VARS1 Valine--tRNA ligase in Canis lupus

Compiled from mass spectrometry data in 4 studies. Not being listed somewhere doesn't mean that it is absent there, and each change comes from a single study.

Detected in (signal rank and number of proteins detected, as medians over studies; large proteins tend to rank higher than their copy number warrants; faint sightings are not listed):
- mammary tumor | no. 150 of 2000 (1 study)
- endothelial colony-forming cells | no. 1400 of 7200 (1 study)
- SI-6 cells (Canis lupus familiaris with Influenza A virus) | no. 700 of 1300 (1 study)
- MDCK cells (Canis lupus familiaris with Influenza A virus) | no. 730 of 1300 (1 study)

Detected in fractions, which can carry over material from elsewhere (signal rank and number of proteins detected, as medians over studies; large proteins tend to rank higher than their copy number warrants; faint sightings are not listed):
- dog uterine stromal cells, extracellular vesicles | no. 630 of 2200 (1 study)